== 3-hydroxyisobutyryl-CoA hydrolase (HIBCH), Macaca fascicularis ==

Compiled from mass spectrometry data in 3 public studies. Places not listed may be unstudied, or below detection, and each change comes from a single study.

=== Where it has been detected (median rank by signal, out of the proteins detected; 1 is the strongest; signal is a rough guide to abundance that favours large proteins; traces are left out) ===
  spinal cord  no. 880 of 5200 (1 study)
  cerebral cortex  no. 1100 of 5300 (1 study)
  liver  no. 1100 of 4300 (1 study)

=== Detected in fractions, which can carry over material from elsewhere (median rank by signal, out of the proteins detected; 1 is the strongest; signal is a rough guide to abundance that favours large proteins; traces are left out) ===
  cerebral cortex, synaptosomes  no. 1500 of 7900 (1 study)